Protein content of preblastoderm Drosophila melanogaster embryo extract used for cell-free chromatin assembly [1-273 of 2462]

Embryos of the fruit fly Drosophila melanogaster were collected within 90 minutes of egg laying, before the blastoderm forms, and made into a cell-free extract. At this stage nuclei divide very rapidly and rely on maternally supplied proteins, including nucleosome assembly and remodelling factors, so the extract can assemble chromatin on added DNA. The extract was supplemented with an ATP-regenerating system and incubated for one hour at 26 °C with no added DNA, with circular DNA, or with linear DNA whose free ends trigger DNA damage signalling. All these conditions are combined here.

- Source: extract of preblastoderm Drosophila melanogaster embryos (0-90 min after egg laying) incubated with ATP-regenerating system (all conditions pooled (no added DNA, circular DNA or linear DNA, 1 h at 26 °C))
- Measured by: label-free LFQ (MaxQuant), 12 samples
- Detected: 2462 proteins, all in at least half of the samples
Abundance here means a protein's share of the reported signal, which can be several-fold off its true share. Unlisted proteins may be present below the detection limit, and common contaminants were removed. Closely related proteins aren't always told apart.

- Yp3, Vitellogenin-3 [P06607]  3.4%
- Hsp83, Heat shock protein 83 [P02828]  1.9%
- Yp2, Vitellogenin-2 [P02844]  1.8%
- betaTub56D/betaTub85D, Tubulin beta-1 chain [Q24560]  1.6%
- eEF2, Eukaryotic translation elongation factor 2 [P13060]  1.6%
- Hsc70-4, Heat shock 70 kDa protein cognate 4 [P11147]  1.5%
- Gapdh2, Glyceraldehyde-3-phosphate dehydrogenase 2 [P07487]  1.5%
- alphaTub84B/alphaTub84D/alphaTub85E, Tubulin alpha-1 chain [P06603]  1.4%
- apolpp, Apolipophorins [Q9V496]  1.4%
- eEF1alpha1, Elongation factor 1-alpha 1 [P08736]  1.2%
- Eno, Enolase [P15007]  1.1%
- Pyk, Pyruvate kinase [O62619]  1.1%
- CG8036-PC [FBpp0081371]  1.1%
- Yp1, Vitellogenin-1 [P02843]  0.96%
- TER94, Transitional endoplasmic reticulum ATPase TER94 [Q7KN62]  0.89%
- Act5C, Actin-5C [P10987]  0.88%
- Uba1-PA [FBpp0087583]  0.81%
- Adh, Alcohol dehydrogenase [P00334]  0.77%
- Prx2, Peroxiredoxin 2 [Q9V3P0]  0.63%
- Pgk, Phosphoglycerate kinase [Q01604]  0.62%
- eEF1beta, Probable elongation factor 1-beta [O96827]  0.61%
- eIF4A, Eukaryotic initiation factor 4A [Q02748]  0.6%
- CCT3, T-complex protein 1 subunit gamma [P48605]  0.6%
- CCT1, T-complex protein 1 subunit alpha [P12613]  0.6%
- CCT7-PA [FBpp0081401]  0.6%
- CCT8-PA [FBpp0087764]  0.59%
- eEF1gamma, Elongation factor 1-gamma [Q9NJH0]  0.59%
- Trxr1, Thioredoxin reductase 1, mitochondrial [P91938]  0.58%
- Glyp, Glycogen phosphorylase [Q9XTL9]  0.58%
- Hsc70Cb-PI [FBpp0305265]  0.57%
- Pen, Importin subunit alpha [P52295]  0.57%
- Cyp1, Peptidyl-prolyl cis-trans isomerase [P25007]  0.57%
- CCT6-PA [FBpp0073902]  0.53%
- Df31-PF [FBpp0099688]  0.51%
- CCT2-PA [FBpp0071226]  0.5%
- Hsp26, Heat shock protein 26 [P02517]  0.5%
- awd, Nucleoside diphosphate kinase [P08879]  0.49%
- Tpi, Triosephosphate isomerase [P29613]  0.45%
- Ar1, Aldo-keto reductase 1B [M9PF61]  0.45%
- Vha68-2, V-type proton ATPase catalytic subunit A isoform 2 [Q27331]  0.45%
- Karybeta3-PB [FBpp0307568]  0.44%
- Stip1-PA [FBpp0077790]  0.43%
- Rpn2, 26S proteasome non-ATPase regulatory subunit 1 [Q9V3P6]  0.43%
- Ran, GTP-binding nuclear protein Ran [Q9VZ23]  0.42%
- CG6287-PA [FBpp0079809]  0.41%
- Hsp27, Heat shock protein 27 [P02518]  0.4%
- Cse1, Exportin-2 [Q9XZU1]  0.4%
- Fkbp59, FK506-binding protein 59 [Q9VL78]  0.39%
- fabp-PB [FBpp0099726]  0.39%
- CCT4-PA [FBpp0079992]  0.39%
- Gapdh1, Glyceraldehyde-3-phosphate dehydrogenase 1 [P07486]  0.39%
- capt-PC [FBpp0304563]  0.38%
- Shmt-PC [FBpp0311477]  0.38%
- Trx2, Thioredoxin-2 [Q9V429]  0.37%
- AlaRS, Alanine--tRNA ligase, cytoplasmic [Q9VLM8]  0.37%
- Pp2A-29B, Serine/threonine-protein phosphatase PP2A 65 kDa regulatory subunit [P36179]  0.36%
- Nurf-38-PB [FBpp0271761]  0.36%
- Dhc64C, Dynein heavy chain, cytoplasmic [P37276]  0.35%
- Fs(2)Ket, Importin subunit beta [O18388]  0.35%
- Gdi-PC [FBpp0311558]  0.35%
- CG9674-PD [FBpp0075103]  0.35%
- alphaTub67C, Tubulin alpha-4 chain [P06606]  0.35%
- CG17337-PA [FBpp0085374]  0.35%
- CCT5-PA [FBpp0087095]  0.34%
- Ahcy, Adenosylhomocysteinase [Q27580]  0.32%
- Ald1, Fructose-bisphosphate aldolase [P07764]  0.32%
- Fdh, Alcohol dehydrogenase class-3 [P46415]  0.31%
- eEF1delta, Probable elongation factor 1-delta [Q9VL18]  0.31%
- Rpn1-PA [FBpp0074662]  0.3%
- Chc, Clathrin heavy chain [P29742]  0.29%
- tsr, Cofilin/actin-depolymerizing factor homolog [P45594]  0.29%
- Mdh1-PB [FBpp0311560]  0.29%
- Pglym78-PC [FBpp0099920]  0.28%
- RnrL, Ribonucleoside-diphosphate reductase large subunit [P48591]  0.28%
- 14-3-3epsilon, 14-3-3 protein epsilon [P92177]  0.28%
- CG9135-PD [FBpp0311963]  0.28%
- cib-PE [FBpp0310070]  0.28%
- DppIII, Dipeptidyl peptidase 3 [Q9VHR8]  0.27%
- Prosalpha6, Proteasome subunit alpha type-1 [P12881]  0.27%
- Rpn6, 26S proteasome non-ATPase regulatory subunit 11 [Q7KLV9]  0.27%
- CG5355-PA [FBpp0079637]  0.27%
- Rpt1-PA [FBpp0088021]  0.26%
- me31B, ATP-dependent RNA helicase me31b [P23128]  0.26%
- Tsf1-PC [FBpp0312205]  0.25%
- Rpn3, Probable 26S proteasome non-ATPase regulatory subunit 3 [P25161]  0.25%
- Rpt3-PB [FBpp0312031]  0.25%
- zip-PG [FBpp0291730]  0.25%
- ATPCL-PE [FBpp0289824]  0.24%
- RPA1, Replication protein A 70 kDa DNA-binding subunit [Q24492]  0.24%
- SerRS-PB [FBpp0307454]  0.23%
- GstD1, Glutathione S-transferase D1 [P20432]  0.23%
- Prosbeta4-PB [FBpp0307141]  0.22%
- msk-PA [FBpp0076408]  0.22%
- PCNA, Proliferating cell nuclear antigen [P17917]  0.22%
- Nap1-PC [FBpp0297132]  0.22%
- Vha55, V-type proton ATPase subunit B [P31409]  0.22%
- Rpt6, 26S proteasome regulatory subunit 8 [O18413]  0.22%
- Tctp, Translationally-controlled tumor protein homolog [Q9VGS2]  0.21%
- Pgi, Glucose-6-phosphate isomerase [P52029]  0.21%
- flr, Actin-interacting protein 1 [Q9VU68]  0.21%
- CG10602-PC [FBpp0088357]  0.2%
- Prosalpha1, Proteasome subunit alpha type-6 [Q9XZJ4]  0.2%
- ThrRS-PC [FBpp0079915]  0.2%
- GlyRS, Glycine--tRNA ligase [Q9VUK8]  0.2%
- Dip-B-PD [FBpp0311421]  0.2%
- dUTPase-PA [FBpp0079746]  0.2%
- Arts-PA [FBpp0075073]  0.2%
- Rpn7, 26S proteasome non-ATPase regulatory subunit 6 [Q9V3G7]  0.19%
- ValRS-PA [FBpp0086848]  0.19%
- Cam, Calmodulin [P62152]  0.19%
- Vha26, V-type proton ATPase subunit E [P54611]  0.18%
- GluProRS, Bifunctional glutamate/proline--tRNA ligase [P28668]  0.18%
- FASN1-PA [FBpp0077343]  0.18%
- Usp5-PC [FBpp0401600]  0.18%
- Irp-1B-PA [FBpp0081736]  0.18%
- Eip55E-PB [FBpp0311547]  0.18%
- Argk1, Arginine kinase 1 [P48610]  0.18%
- Rpt2, 26S proteasome regulatory subunit 4 [P48601]  0.18%
- TppII, Tripeptidyl-peptidase 2 [Q9V6K1]  0.18%
- r-l, Uridine 5'-monophosphate synthase [Q01637]  0.17%
- chic, Profilin [P25843]  0.17%
- Taldo, Probable transaldolase [Q9W1G0]  0.17%
- Hsp68, Heat shock protein 68 [O97125]  0.17%
- msps, Protein mini spindles [Q9VEZ3]  0.17%
- Rpt5-PA [FBpp0083843]  0.17%
- Psa-PI [FBpp0305587]  0.17%
- eEF5, Eukaryotic translation initiation factor 5A [Q9GU68]  0.17%
- CG11089-PB [FBpp0292528]  0.17%
- TMPK, Thymidylate kinase [A1ZB29]  0.17%
- Sod1, Superoxide dismutase [Cu-Zn] [P61851]  0.17%
- Idh-PF [FBpp0076391]  0.17%
- TyrRS-PA [FBpp0075168]  0.17%
- poe, Protein purity of essence [Q9VLT5]  0.16%
- Ipo9, Importin-9 [Q9VGP4]  0.16%
- Uba2-PA [FBpp0076457]  0.16%
- Rpt4-PB [FBpp0293948]  0.16%
- Khc, Kinesin heavy chain [P17210]  0.16%
- HIP-R-PD [FBpp0305905]  0.16%
- Prosalpha7, Proteasome subunit alpha type-3 [Q9V5C6]  0.16%
- IleRS-PD [FBpp0078152]  0.16%
- lost-PA [FBpp0078561]  0.16%
- Psat, Phosphoserine aminotransferase [Q9VAN0]  0.16%
- Droj2-PE [FBpp0082223]  0.15%
- emb, Exportin-1 [Q9TVM2]  0.15%
- Fkbp12, Peptidyl-prolyl cis-trans isomerase Fkbp12 [P48375]  0.15%
- CG6180-PA [FBpp0079979]  0.15%
- Prosbeta6, Proteasome subunit beta type-1 [P40304]  0.15%
- Prosalpha3, Proteasome subunit alpha type-4 [P18053]  0.15%
- Rpn9-PA [FBpp0083861]  0.15%
- Cand1, Cullin-associated NEDD8-dissociated protein 1 [Q9VKY2]  0.15%
- dpa, DNA replication licensing factor MCM4 [Q26454]  0.15%
- AsnRS-PB [FBpp0304830]  0.14%
- grsm-PB [FBpp0082198]  0.14%
- Aos1-PA [FBpp0082065]  0.14%
- beta-PheRS, Phenylalanine--tRNA ligase beta subunit [Q9VCA5]  0.14%
- Mcm3, DNA replication licensing factor Mcm3 [Q9XYU1]  0.14%
- Nup358, E3 SUMO-protein ligase RanBP2 [A0A0B4K7J2]  0.14%
- ben, Ubiquitin-conjugating enzyme E2 N [P35128]  0.14%
- Uch-L5-PB [FBpp0306000]  0.14%
- Prosbeta2-PA [FBpp0075382]  0.14%
- Hat1-PA [FBpp0078319]  0.13%
- UGP-PC [FBpp0099885]  0.13%
- RhoGDI-PB [FBpp0304185]  0.13%
- faf, Probable ubiquitin carboxyl-terminal hydrolase FAF [P55824]  0.13%
- GlnRS, Probable glutamine--tRNA ligase [Q9Y105]  0.13%
- CG6767-PH [FBpp0311282]  0.13%
- mts, Serine/threonine-protein phosphatase PP2A [P23696]  0.13%
- Prosalpha2, Proteasome subunit alpha type-2 [P40301]  0.13%
- CG1440-PA [FBpp0071144]  0.13%
- Pgd-PB [FBpp0303827]  0.13%
- Hel25E, ATP-dependent RNA helicase WM6 [Q27268]  0.13%
- Mcm6, DNA replication licensing factor Mcm6 [Q9V461]  0.12%
- Dp1-PH [FBpp0311418]  0.12%
- Mcm7, DNA replication licensing factor Mcm7 [Q9XYU0]  0.12%
- r, Multifunctional protein r [P05990]  0.12%
- LeuRS-PB [FBpp0311704]  0.12%
- REG-PB [FBpp0302766]  0.12%
- vas, ATP-dependent RNA helicase vasa [P09052]  0.12%
- vib-PC [FBpp0310907]  0.12%
- Mcm2, DNA replication licensing factor Mcm2 [P49735]  0.12%
- GstE6-PA [FBpp0085855]  0.12%
- Usp14-PB [FBpp0304059]  0.12%
- RpS3, Small ribosomal subunit protein uS3 [Q06559]  0.12%
- Arf1, ADP-ribosylation factor 1 [P61209]  0.12%
- Uch, Ubiquitin carboxyl-terminal hydrolase [P35122]  0.12%
- eIF2gamma, Eukaryotic translation initiation factor 2 subunit 3 [Q24208]  0.12%
- Tudor-SN, Staphylococcal nuclease domain-containing protein 1 [Q9W0S7]  0.12%
- Nasp, Nuclear autoantigenic sperm protein homolog [Q9I7K6]  0.12%
- CG10576-PD [FBpp0311825]  0.12%
- CG1354, Obg-like ATPase 1 [Q8SWU7]  0.11%
- smt3-PB [FBpp0312327]  0.11%
- Pgm1, Phosphoglucomutase 1 [Q9VUY9]  0.11%
- eRF3-PD [FBpp0311174]  0.11%
- kra, Protein krasavietz [Q9VNE2]  0.11%
- Got1-PA [FBpp0086371]  0.11%
- CG11980-PA [FBpp0081444]  0.11%
- Mcm5, DNA replication licensing factor Mcm5 [Q9VGW6]  0.11%
- Art1-PA [FBpp0081780]  0.11%
- Prosalpha5, Proteasome subunit alpha type-5 [Q95083]  0.11%
- Rpn5-PA [FBpp0078278]  0.11%
- GstS1, Glutathione S-transferase S1 [P41043]  0.11%
- CG31075-PA [FBpp0084452]  0.11%
- CG2852-PD [FBpp0311613]  0.11%
- Prosbeta7, Proteasome subunit beta type-4 [Q9VNA5]  0.11%
- MetRS-PA [FBpp0085809]  0.1%
- Prosbeta3, Proteasome subunit beta type-3 [Q9XYN7]  0.1%
- Cbs-PC [FBpp0309380]  0.1%
- Brr2, U5 small nuclear ribonucleoprotein 200 kDa helicase [Q9VUV9]  0.1%
- Inos, Inositol-3-phosphate synthase [O97477]  0.1%
- Vha44, V-type proton ATPase subunit C [Q9V7N5]  0.1%
- Rpn11, 26S proteasome non-ATPase regulatory subunit 14 [Q9V3H2]  0.1%
- AGBE-PA [FBpp0086845]  0.1%
- LysRS-PA [FBpp0071301]  0.1%
- CG12171-PA [FBpp0078357]  0.1%
- alpha-PheRS, Phenylalanine--tRNA ligase alpha subunit [Q9W3J5]  0.099%
- Rpn8, 26S proteasome non-ATPase regulatory subunit 7 [P26270]  0.099%
- Gip, Putative hydroxypyruvate isomerase [P36951]  0.098%
- AdSL-PA [FBpp0082816]  0.098%
- Caf1-55, Chromatin assembly factor 1 p55 subunit [Q24572]  0.097%
- Pfk, ATP-dependent 6-phosphofructokinase [P52034]  0.097%
- CG31549-PB [FBpp0307202]  0.096%
- Ntf-2-PE [FBpp0305904]  0.096%
- Nacalpha, Nascent polypeptide-associated complex subunit alpha [Q94518]  0.095%
- Drp1-PB [FBpp0307166]  0.094%
- RanGAP-PC [FBpp0306292]  0.093%
- lic-PA [FBpp0073551]  0.092%
- CG40045-PA [FBpp0110481]  0.092%
- CysRS, Cysteine--tRNA ligase, cytoplasmic [Q7KN90]  0.091%
- tws, Protein phosphatase PP2A 55 kDa regulatory subunit [P36872]  0.091%
- Prosalpha4, Proteasome subunit alpha type-7-1 [P22769]  0.09%
- 14-3-3zeta, 14-3-3 protein zeta [P29310]  0.089%
- Pfas, Phosphoribosylformylglycinamidine synthase [P35421]  0.088%
- alphaCOP-PA [FBpp0072694]  0.088%
- Rpn12-PA [FBpp0075068]  0.088%
- Gart-PC [FBpp0308722]  0.087%
- Cdc37, Hsp90 co-chaperone Cdc37 [Q24276]  0.087%
- CG10863-PA [FBpp0073028]  0.087%
- stai-PC [FBpp0078827]  0.086%
- AnxB10, Annexin B10 [P22465]  0.086%
- rept, RuvB-like helicase 2 [Q9V3K3]  0.086%
- Dph5-PA [FBpp0083673]  0.085%
- ArgRS, Probable arginine--tRNA ligase, cytoplasmic [Q9VXN4]  0.085%
- eIF3l, Eukaryotic translation initiation factor 3 subunit L [Q9VTU4]  0.085%
- shi, Dynamin [P27619]  0.084%
- Prosbeta5-PA [FBpp0087320]  0.083%
- CG8858, Proteasome-associated protein ECM29 homolog [Q9V677]  0.083%
- ALiX-PA [FBpp0084610]  0.083%
- Act57B, Actin-57B [P53501]  0.083%
- cPges, Cytosolic Prostaglandin E synthase [Q9VH95]  0.082%
- Plap-PC [FBpp0310466]  0.082%
- Pxt, Chorion peroxidase [Q9VEG6]  0.082%
- GstO2-PB [FBpp0076377]  0.081%
- dre4, FACT complex subunit spt16 [Q8IRG6]  0.08%
- 26-29-p-PA [FBpp0075508]  0.08%
- Cdk1, Cyclin-dependent kinase 1 [P23572]  0.08%
- CkIIalpha, Casein kinase II subunit alpha [P08181]  0.079%
- Pp2B-14D, Serine/threonine-protein phosphatase 2B catalytic subunit 2 [Q27889]  0.079%
- ApepP, Xaa-Pro aminopeptidase ApepP [Q9VJG0]  0.079%
- SpdS-PB [FBpp0081557]  0.079%
- p47-PA [FBpp0088069]  0.078%
- Rab11-PB [FBpp0083414]  0.077%
- eff, Ubiquitin-conjugating enzyme E2-17 kDa [P25867]  0.076%
- Map205, 205 kDa microtubule-associated protein [P23226]  0.076%
- eIF2alpha, Eukaryotic translation initiation factor 2 subunit 1 [P41374]  0.076%
- pont, RuvB-like helicase 1 [Q9VH07]  0.075%
- Moe, Moesin/ezrin/radixin homolog 1 [P46150]  0.075%
- CG10638-PD [FBpp0311505]  0.075%
- Nrd1-PA [FBpp0073438]  0.075%
- Usp7, Ubiquitin carboxyl-terminal hydrolase 7 [Q9VYQ8]  0.073%
- CG32473-PB [FBpp0082212]  0.073%
- Uev1A-PC [FBpp0311276]  0.073%
- CG2004-PG [FBpp0311995]  0.073%
- PpD3-PC [FBpp0304082]  0.072%

The three yolk proteins Yp1, Yp2 and Yp3 are among the most abundant rows, as expected for maternally provisioned early embryos. The rest of the top is dominated by Hsp83 and Hsc70-4, tubulins, translation elongation factors, glycolytic enzymes and most subunits of the CCT chaperonin. This is a cleared extract rather than whole embryos, so insoluble structures may be under-represented.